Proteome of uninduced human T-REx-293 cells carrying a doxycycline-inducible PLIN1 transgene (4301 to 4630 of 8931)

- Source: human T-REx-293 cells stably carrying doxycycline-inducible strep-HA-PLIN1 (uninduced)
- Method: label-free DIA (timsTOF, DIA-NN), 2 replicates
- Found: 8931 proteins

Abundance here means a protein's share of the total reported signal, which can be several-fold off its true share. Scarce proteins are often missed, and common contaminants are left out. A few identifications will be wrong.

4301. YES1 Tyrosine-protein kinase Yes	33 ppm
4302. ANAPC2 Anaphase-promoting complex subunit 2	33 ppm
4303. COTL1 Coactosin-like protein	33 ppm
4304. BLOC1S3 Biogenesis of lysosome-related organelles complex 1 subunit 3	33 ppm
4305. NCAPD3 Condensin-2 complex subunit D3	33 ppm
4306. TOLLIP Toll-interacting protein	33 ppm
4307. FUCA2 Plasma alpha-L-fucosidase	33 ppm
4308. POLR2F DNA-directed RNA polymerases I, II, and III subunit RPABC2	33 ppm
4309. C7orf25 UPF0415 protein C7orf25	33 ppm
4310. UTP23 rRNA-processing protein UTP23 homolog	33 ppm
4311. MYO9A Unconventional myosin-IXa	33 ppm
4312. FARP2 FERM, ARHGEF and pleckstrin domain-containing protein 2	33 ppm
4313. SMAD3 Mothers against decapentaplegic homolog 3	33 ppm
4314. ENDOD1 Endonuclease domain-containing 1 protein	33 ppm
4315. SLC7A6OS Probable RNA polymerase II nuclear localization protein SLC7A6OS	33 ppm
4316. CIT Citron Rho-interacting kinase	33 ppm
4317. YJU2 Splicing factor YJU2	33 ppm
4318. SUDS3 Sin3 histone deacetylase corepressor complex component SDS3	33 ppm
4319. SCFD2 Sec1 family domain-containing protein 2	33 ppm
4320. CETN3 Centrin-3	33 ppm
4321. MINPP1 Multiple inositol polyphosphate phosphatase 1	33 ppm
4322. PPCS Phosphopantothenate--cysteine ligase	33 ppm
4323. TTI1 TELO2-interacting protein 1 homolog	33 ppm
4324. NFYC Nuclear transcription factor Y subunit gamma	33 ppm
4325. HOXA10 Homeobox protein Hox-A10	33 ppm
4326. WDFY3 WD repeat and FYVE domain-containing protein 3	33 ppm
4327. ACTA1 Actin, alpha skeletal muscle	33 ppm
4328. XXYLT1 Xyloside xylosyltransferase 1	33 ppm
4329. ELL RNA polymerase II elongation factor ELL	33 ppm
4330. ARID4B AT-rich interactive domain-containing protein 4B	33 ppm
4331. GSE1 Genetic suppressor element 1	33 ppm
4332. DACH1 Dachshund homolog 1	33 ppm
4333. RAB6B Ras-related protein Rab-6B	32 ppm
4334. FSTL1 Follistatin-related protein 1	32 ppm
4335. ZMYM2 Zinc finger MYM-type protein 2	32 ppm
4336. CEP290 Centrosomal protein of 290 kDa	32 ppm
4337. PPM1A Protein phosphatase 1A	32 ppm
4338. LYN Tyrosine-protein kinase Lyn	32 ppm
4339. TUBGCP3 Gamma-tubulin complex component 3	32 ppm
4340. ZNF24 Zinc finger protein 24	32 ppm
4341. CDCA3 Cell division cycle-associated protein 3	32 ppm
4342. PHLDB3 Pleckstrin homology-like domain family B member 3	32 ppm
4343. FLNC Filamin-C	32 ppm, found in 1 of 2
4344. SMYD5 Protein-lysine N-trimethyltransferase SMYD5	32 ppm
4345. TPRKB EKC/KEOPS complex subunit TPRKB	32 ppm
4346. INTS4 Integrator complex subunit 4	32 ppm
4347. TAOK1 Serine/threonine-protein kinase TAO1	32 ppm
4348. METTL9 Protein-L-histidine N-pros-methyltransferase	32 ppm
4349. NOA1 Nitric oxide-associated protein 1	32 ppm
4350. NID1 Nidogen-1	32 ppm
4351. GDAP1 Ganglioside-induced differentiation-associated protein 1	32 ppm
4352. WDHD1 WD repeat and HMG-box DNA-binding protein 1	32 ppm
4353. ISCA2 Iron-sulfur cluster assembly 2 homolog, mitochondrial	32 ppm
4354. TMF1 TATA element modulatory factor	32 ppm
4355. PCYT2 Ethanolamine-phosphate cytidylyltransferase	32 ppm
4356. SLC1A4 Neutral amino acid transporter A	32 ppm
4357. MVK Mevalonate kinase	32 ppm
4358. ZNF691 Zinc finger protein 691	32 ppm
4359. RGPD8/RANBP2/RGPD5 RANBP2-like and GRIP domain-containing protein 8	32 ppm
4360. MLH1 DNA mismatch repair protein Mlh1	32 ppm
4361. CLP1 Polyribonucleotide 5'-hydroxyl-kinase Clp1	32 ppm
4362. FAM117B Protein FAM117B	32 ppm
4363. STARD3 StAR-related lipid transfer protein 3	32 ppm
4364. RPUSD3 Mitochondrial mRNA pseudouridine synthase RPUSD3	32 ppm
4365. HLTF Helicase-like transcription factor	32 ppm
4366. PRRC2B Protein PRRC2B	32 ppm
4367. EP400 E1A-binding protein p400	32 ppm
4368. RABEP1 Rab GTPase-binding effector protein 1	32 ppm
4369. NECAP1 Adaptin ear-binding coat-associated protein 1	32 ppm
4370. ASRGL1 Isoaspartyl peptidase/L-asparaginase	32 ppm
4371. HSPA12A Heat shock 70 kDa protein 12A	32 ppm
4372. RNPC3 RNA-binding region-containing protein 3	32 ppm
4373. THEM4 Acyl-coenzyme A thioesterase THEM4	32 ppm
4374. MGMT Methylated-DNA--protein-cysteine methyltransferase	32 ppm
4375. ITFG2 KICSTOR complex protein ITFG2	32 ppm
4376. TBC1D9B TBC1 domain family member 9B	32 ppm
4377. MTARC2 Mitochondrial amidoxime reducing component 2	32 ppm
4378. CHAC2 Glutathione-specific gamma-glutamylcyclotransferase 2	32 ppm
4379. PTPN23 Tyrosine-protein phosphatase non-receptor type 23	32 ppm
4380. CBLL1 E3 ubiquitin-protein ligase Hakai	32 ppm
4381. MTMR6 Phosphatidylinositol-3,5-bisphosphate 3-phosphatase MTMR6	32 ppm
4382. PPP1R13L RelA-associated inhibitor	32 ppm
4383. DPY19L1 Protein C-mannosyl-transferase DPY19L1	32 ppm
4384. NF1 Neurofibromin	32 ppm
4385. DNM1 Dynamin-1	32 ppm
4386. UBE2H Ubiquitin-conjugating enzyme E2 H	32 ppm
4387. AKAP9 A-kinase anchor protein 9	32 ppm
4388. L2HGDH L-2-hydroxyglutarate dehydrogenase, mitochondrial	32 ppm
4389. ZNF644 Zinc finger protein 644	32 ppm
4390. CPNE8 Copine-8	32 ppm
4391. PLIN1 Perilipin-1	32 ppm
4392. STAU2 Double-stranded RNA-binding protein Staufen homolog 2	32 ppm
4393. VPS11 Vacuolar protein sorting-associated protein 11 homolog	32 ppm
4394. FNDC3A Fibronectin type-III domain-containing protein 3A	32 ppm
4395. CDC42BPB Serine/threonine-protein kinase MRCK beta	32 ppm
4396. SRGAP2 SLIT-ROBO Rho GTPase-activating protein 2	32 ppm
4397. NDE1 Nuclear distribution protein nudE homolog 1	32 ppm
4398. DFFB DNA fragmentation factor subunit beta	32 ppm
4399. RWDD1 RWD domain-containing protein 1	32 ppm
4400. BRAT1 Integrator complex assembly factor BRAT1	32 ppm
4401. GNG5 Guanine nucleotide-binding protein G(I)/G(S)/G(O) subunit gamma-5	32 ppm
4402. BAG4 BAG family molecular chaperone regulator 4	32 ppm
4403. RPUSD2 Pseudouridylate synthase RPUSD2	32 ppm
4404. CNNM4 Metal transporter CNNM4	32 ppm
4405. TGOLN2 Trans-Golgi network integral membrane protein 2	32 ppm
4406. PACSIN1/PACSIN2 Protein kinase C and casein kinase substrate in neurons protein 1	32 ppm
4407. WASHC4 WASH complex subunit 4	32 ppm
4408. NAGLU Alpha-N-acetylglucosaminidase	32 ppm
4409. CTH Cystathionine gamma-lyase	32 ppm
4410. GSTZ1 Maleylacetoacetate isomerase	32 ppm
4411. TEFM Transcription elongation factor, mitochondrial	32 ppm
4412. ING4 Inhibitor of growth protein 4	32 ppm
4413. ERC1 ELKS/Rab6-interacting/CAST family member 1	32 ppm
4414. TM9SF1 Transmembrane 9 superfamily member 1	32 ppm
4415. DCP2 m7GpppN-mRNA hydrolase	32 ppm
4416. BCL7C B-cell CLL/lymphoma 7 protein family member C	32 ppm
4417. UFSP2 Ufm1-specific protease 2	32 ppm
4418. SNIP1 Smad nuclear-interacting protein 1	32 ppm
4419. HAUS8 HAUS augmin-like complex subunit 8	32 ppm
4420. FYN Tyrosine-protein kinase Fyn	32 ppm
4421. ALG10 Dol-P-Glc:Glc(2)Man(9)GlcNAc(2)-PP-Dol alpha-1,2-glucosyltransferase	32 ppm
4422. RAMAC RNA guanine-N7 methyltransferase activating subunit	32 ppm
4423. CHCHD2 Coiled-coil-helix-coiled-coil-helix domain-containing protein 2	32 ppm
4424. USP19 Ubiquitin carboxyl-terminal hydrolase 19	32 ppm
4425. CASP6 Caspase-6	32 ppm
4426. LRRC8C Volume-regulated anion channel subunit LRRC8C	32 ppm
4427. YEATS2 YEATS domain-containing protein 2	32 ppm
4428. RDH10 Retinol dehydrogenase 10	32 ppm
4429. RAD1 Cell cycle checkpoint protein RAD1	31 ppm
4430. DUSP12 Dual specificity protein phosphatase 12	31 ppm
4431. TAX1BP1 Tax1-binding protein 1	31 ppm
4432. ANAPC16 Anaphase-promoting complex subunit 16	31 ppm
4433. MTFR1L Mitochondrial fission regulator 1-like	31 ppm
4434. EPHA7 Ephrin type-A receptor 7	31 ppm
4435. MTMR9 Myotubularin-related protein 9	31 ppm
4436. SELENOH Selenoprotein H	31 ppm
4437. MIER1 Mesoderm induction early response protein 1	31 ppm
4438. ZNF581 Zinc finger protein 581	31 ppm
4439. BLTP2 Bridge-like lipid transfer protein family member 2	31 ppm
4440. ATG16L1 Autophagy-related protein 16-1	31 ppm
4441. PDIA5 Protein disulfide-isomerase A5	31 ppm
4442. METTL15 12S rRNA N(4)-cytidine methyltransferase METTL15	31 ppm
4443. PPP2R1B Serine/threonine-protein phosphatase 2A 65 kDa regulatory subunit A beta isoform	31 ppm
4444. PALS1 Protein PALS1	31 ppm
4445. CIAO2B Cytosolic iron-sulfur assembly component 2B	31 ppm
4446. PUM2 Pumilio homolog 2	31 ppm
4447. RMC1 Regulator of MON1-CCZ1 complex	31 ppm
4448. FXN Frataxin, mitochondrial	31 ppm
4449. USP15 Ubiquitin carboxyl-terminal hydrolase 15	31 ppm
4450. NCK1 SH2/SH3 adapter protein NCK1	31 ppm
4451. C10orf67 Uncharacterized protein C10orf67, mitochondrial	31 ppm
4452. EPB41L5 Band 4.1-like protein 5	31 ppm
4453. C2CD5 C2 domain-containing protein 5	31 ppm
4454. USF1/USF2 Upstream stimulatory factor 1	31 ppm
4455. TTYH3 Protein tweety homolog 3	31 ppm
4456. MEAF6 Chromatin modification-related protein MEAF6	31 ppm
4457. LRSAM1 E3 ubiquitin-protein ligase LRSAM1	31 ppm
4458. FAM83D Protein FAM83D	31 ppm
4459. OTUD4 OTU domain-containing protein 4	31 ppm
4460. PKP4 Plakophilin-4	31 ppm
4461. SPIN1 Spindlin-1	31 ppm
4462. TRMT5 tRNA (guanine(37)-N(1))-methyltransferase	31 ppm
4463. ELOVL1 Very long chain fatty acid elongase 1	31 ppm
4464. PLGRKT Plasminogen receptor (KT)	31 ppm
4465. CLU Clusterin	31 ppm
4466. COX19 Cytochrome c oxidase assembly protein COX19	31 ppm
4467. APC Adenomatous polyposis coli protein	31 ppm
4468. CENPM Centromere protein M	31 ppm
4469. BRD7 Bromodomain-containing protein 7	31 ppm
4470. JAK1 Tyrosine-protein kinase JAK1	31 ppm
4471. SVIP Small VCP/p97-interacting protein	31 ppm
4472. CHTF18 Chromosome transmission fidelity protein 18 homolog	31 ppm
4473. HSPB1 Heat shock protein beta-1	31 ppm
4474. PEX3 Peroxisomal biogenesis factor 3	31 ppm
4475. ENPEP Glutamyl aminopeptidase	31 ppm
4476. DVL2 Segment polarity protein dishevelled homolog DVL-2	31 ppm
4477. DHPS Deoxyhypusine synthase	31 ppm
4478. STK24 Serine/threonine-protein kinase 24	31 ppm
4479. SMAD5 Mothers against decapentaplegic homolog 5	31 ppm
4480. HSD17B7 3-keto-steroid reductase/17-beta-hydroxysteroid dehydrogenase 7	31 ppm
4481. ATF7IP Activating transcription factor 7-interacting protein 1	31 ppm
4482. KIAA1671 Uncharacterized protein KIAA1671	31 ppm
4483. LSM7 U6 snRNA-associated Sm-like protein LSm7	31 ppm
4484. NAGA Alpha-N-acetylgalactosaminidase	31 ppm
4485. RNF5 E3 ubiquitin-protein ligase RNF5	31 ppm
4486. HAUS4 HAUS augmin-like complex subunit 4	31 ppm
4487. FN3KRP Ketosamine-3-kinase	31 ppm
4488. SMG9 Nonsense-mediated mRNA decay factor SMG9	31 ppm
4489. SLC25A30 Kidney mitochondrial carrier protein 1	31 ppm
4490. ENTR1 Endosome-associated-trafficking regulator 1	31 ppm
4491. ANAPC10 Anaphase-promoting complex subunit 10	31 ppm
4492. ADGRE5 Adhesion G protein-coupled receptor E5	31 ppm
4493. MED25 Mediator of RNA polymerase II transcription subunit 25	31 ppm
4494. TBC1D24 TBC1 domain family member 24	31 ppm
4495. PIK3R4 Phosphoinositide 3-kinase regulatory subunit 4	31 ppm
4496. KIF1C Kinesin-like protein KIF1C	31 ppm
4497. VKORC1 Vitamin K epoxide reductase complex subunit 1	31 ppm
4498. STXBP4 Syntaxin-binding protein 4	31 ppm
4499. NRP1 Neuropilin-1	31 ppm
4500. CCNDBP1 Cyclin-D1-binding protein 1	31 ppm
4501. YTHDF1 YTH domain-containing family protein 1	31 ppm
4502. KIF3A Kinesin-like protein KIF3A	31 ppm
4503. LPCAT2 Lysophosphatidylcholine acyltransferase 2	31 ppm
4504. LAMTOR4 Ragulator complex protein LAMTOR4	30 ppm
4505. TDRP Testis development-related protein	30 ppm
4506. MCCC1 Methylcrotonoyl-CoA carboxylase subunit alpha, mitochondrial	30 ppm
4507. ATP13A2 Polyamine-transporting ATPase 13A2	30 ppm
4508. HIF1AN Hypoxia-inducible factor 1-alpha inhibitor	30 ppm
4509. CCNB2 G2/mitotic-specific cyclin-B2	30 ppm
4510. MPRIP Myosin phosphatase Rho-interacting protein	30 ppm
4511. GIGYF1 GRB10-interacting GYF protein 1	30 ppm
4512. MED15 Mediator of RNA polymerase II transcription subunit 15	30 ppm
4513. ZNF724 Zinc finger protein 724	30 ppm
4514. WASHC5 WASH complex subunit 5	30 ppm
4515. FKRP Ribitol 5-phosphate transferase FKRP	30 ppm
4516. MMS22L Protein MMS22-like	30 ppm
4517. SLC16A7 Monocarboxylate transporter 2	30 ppm
4518. ARAP1 Arf-GAP with Rho-GAP domain, ANK repeat and PH domain-containing protein 1	30 ppm
4519. DAAM1 Disheveled-associated activator of morphogenesis 1	30 ppm
4520. AFF4 AF4/FMR2 family member 4	30 ppm
4521. MFSD5 Molybdate-anion transporter	30 ppm
4522. TBPL1 TATA box-binding protein-like 1	30 ppm
4523. MED30 Mediator of RNA polymerase II transcription subunit 30	30 ppm
4524. PIBF1 Progesterone-induced-blocking factor 1	30 ppm
4525. PCCB Propionyl-CoA carboxylase beta chain, mitochondrial	30 ppm
4526. MRPL51 Large ribosomal subunit protein mL51	30 ppm
4527. REPS1 RalBP1-associated Eps domain-containing protein 1	30 ppm
4528. CCDC82 Coiled-coil domain-containing protein 82	30 ppm
4529. CDC7 Cell division cycle 7-related protein kinase	30 ppm
4530. CFAP410 Cilia- and flagella-associated protein 410	30 ppm
4531. PKN3 Serine/threonine-protein kinase N3	30 ppm
4532. FSAF1 40S small subunit processome assembly factor 1	30 ppm
4533. UBP1 Upstream-binding protein 1	30 ppm
4534. NSUN5P2/NSUN5 Putative methyltransferase NSUN5C	30 ppm
4535. DOHH Deoxyhypusine hydroxylase	30 ppm
4536. POGLUT3 Protein O-glucosyltransferase 3	30 ppm
4537. MNAT1 CDK-activating kinase assembly factor MAT1	30 ppm
4538. SLC25A16 Solute carrier family 25 member 16	30 ppm
4539. TPBG Trophoblast glycoprotein	30 ppm
4540. CRYZL1 Quinone oxidoreductase-like protein 1	30 ppm
4541. MICAL3 [F-actin]-monooxygenase MICAL3	30 ppm
4542. JPH1 Junctophilin-1	30 ppm
4543. KLHL7 Kelch-like protein 7	30 ppm
4544. PPFIA1 Liprin-alpha-1	30 ppm
4545. MAMDC2 MAM domain-containing protein 2	30 ppm
4546. CHMP3 Charged multivesicular body protein 3	30 ppm
4547. NCAPH2 Condensin-2 complex subunit H2	30 ppm
4548. ZNF787 Zinc finger protein 787	30 ppm
4549. COL14A1 Collagen alpha-1(XIV) chain	30 ppm
4550. SELENOS Selenoprotein S	30 ppm
4551. MCM3AP Germinal-center associated nuclear protein	30 ppm
4552. INTS1 Integrator complex subunit 1	30 ppm
4553. PHKG2 Phosphorylase b kinase gamma catalytic chain, liver/testis isoform	30 ppm
4554. TBC1D10A TBC1 domain family member 10A	30 ppm
4555. SH3BP4 SH3 domain-binding protein 4	30 ppm
4556. GTF2H1 General transcription factor IIH subunit 1	30 ppm
4557. NRAS/HRAS GTPase NRas	30 ppm
4558. ARMC10 Armadillo repeat-containing protein 10	30 ppm
4559. ANKRD46 Ankyrin repeat domain-containing protein 46	30 ppm
4560. CRBN Protein cereblon	30 ppm
4561. HGH1 Protein HGH1 homolog	30 ppm
4562. QRICH1 Transcriptional regulator QRICH1	30 ppm
4563. MTMR2 Phosphatidylinositol-3,5-bisphosphate 3-phosphatase MTMR2	30 ppm
4564. DNAJA4 DnaJ homolog subfamily A member 4	30 ppm
4565. CIZ1 Cip1-interacting zinc finger protein	30 ppm
4566. INTS10 Integrator complex subunit 10	30 ppm
4567. FBXO42 F-box only protein 42	30 ppm
4568. AGPAT5 1-acyl-sn-glycerol-3-phosphate acyltransferase epsilon	30 ppm
4569. TAP1 Antigen peptide transporter 1	30 ppm
4570. ANKS1A Ankyrin repeat and SAM domain-containing protein 1A	30 ppm
4571. SDHD Succinate dehydrogenase [ubiquinone] cytochrome b small subunit, mitochondrial	30 ppm
4572. JUN Transcription factor Jun	30 ppm
4573. P4HA2 Prolyl 4-hydroxylase subunit alpha-2	30 ppm
4574. DIP2C Disco-interacting protein 2 homolog C	30 ppm
4575. AMDHD2 N-acetylglucosamine-6-phosphate deacetylase	30 ppm
4576. PAPSS2 Bifunctional 3'-phosphoadenosine 5'-phosphosulfate synthase 2	30 ppm
4577. RWDD4 RWD domain-containing protein 4	30 ppm
4578. RAPGEF1 Rap guanine nucleotide exchange factor 1	30 ppm
4579. PDLIM3 PDZ and LIM domain protein 3	30 ppm
4580. CDCA7L Cell division cycle-associated 7-like protein	30 ppm
4581. AMZ2 Archaemetzincin-2	30 ppm
4582. XPO4 Exportin-4	30 ppm
4583. TMEM41A Transmembrane protein 41A	30 ppm
4584. TAPT1 Transmembrane anterior posterior transformation protein 1 homolog	30 ppm
4585. GLCE D-glucuronyl C5-epimerase	30 ppm
4586. FBXL18 F-box/LRR-repeat protein 18	29 ppm
4587. TOR2A Torsin-2A	29 ppm
4588. CMTM4 CKLF-like MARVEL transmembrane domain-containing protein 4	29 ppm
4589. ADO 2-aminoethanethiol dioxygenase	29 ppm
4590. TRAPPC6B Trafficking protein particle complex subunit 6B	29 ppm
4591. CLIP1 CAP-Gly domain-containing linker protein 1	29 ppm
4592. CTU1 Cytoplasmic tRNA 2-thiolation protein 1	29 ppm
4593. MAST4 Microtubule-associated serine/threonine-protein kinase 4	29 ppm
4594. MTERF1 Transcription termination factor 1, mitochondrial	29 ppm
4595. MTX3 Metaxin-3	29 ppm
4596. FBXO7 F-box only protein 7	29 ppm
4597. HEATR5B HEAT repeat-containing protein 5B	29 ppm
4598. UIMC1 BRCA1-A complex subunit RAP80	29 ppm
4599. DCAF8 DDB1- and CUL4-associated factor 8	29 ppm
4600. KATNA1 Katanin p60 ATPase-containing subunit A1	29 ppm
4601. CEP41 Centrosomal protein of 41 kDa	29 ppm
4602. GJA1 Gap junction alpha-1 protein	29 ppm
4603. RPAP1 RNA polymerase II-associated protein 1	29 ppm
4604. SASS6 Spindle assembly abnormal protein 6 homolog	29 ppm
4605. STAT5A/STAT5B Signal transducer and activator of transcription 5A	29 ppm
4606. ALG11 GDP-Man:Man(3)GlcNAc(2)-PP-Dol alpha-1,2-mannosyltransferase	29 ppm
4607. RAF1 RAF proto-oncogene serine/threonine-protein kinase	29 ppm
4608. ABI2 Abl interactor 2	29 ppm
4609. MAP7D2 MAP7 domain-containing protein 2	29 ppm
4610. BRPF1 Peregrin	29 ppm
4611. ZWILCH Protein zwilch homolog	29 ppm
4612. ACTMAP Actin maturation protease	29 ppm
4613. PHF23 PHD finger protein 23	29 ppm
4614. GTF2H3 General transcription factor IIH subunit 3	29 ppm
4615. SWAP70 Switch-associated protein 70	29 ppm
4616. CAMSAP1 Calmodulin-regulated spectrin-associated protein 1	29 ppm
4617. MRPL32 Large ribosomal subunit protein bL32m	29 ppm
4618. KDM5A Lysine-specific demethylase 5A	29 ppm
4619. NUDT14 Uridine diphosphate glucose pyrophosphatase NUDT14	29 ppm
4620. GPX8 Probable glutathione peroxidase 8	29 ppm
4621. MED27 Mediator of RNA polymerase II transcription subunit 27	29 ppm
4622. ZNF12 Zinc finger protein 12	29 ppm, found in 1 of 2
4623. MVB12A Multivesicular body subunit 12A	29 ppm
4624. CBX2 Chromobox protein homolog 2	29 ppm
4625. ULBP2 UL16-binding protein 2	29 ppm
4626. ZC3H7A Zinc finger CCCH domain-containing protein 7A	29 ppm
4627. MGA MAX gene-associated protein	29 ppm
4628. SATB2 DNA-binding protein SATB2	29 ppm
4629. DMAC2 Distal membrane-arm assembly complex protein 2	29 ppm
4630. GEMIN6 Gem-associated protein 6	29 ppm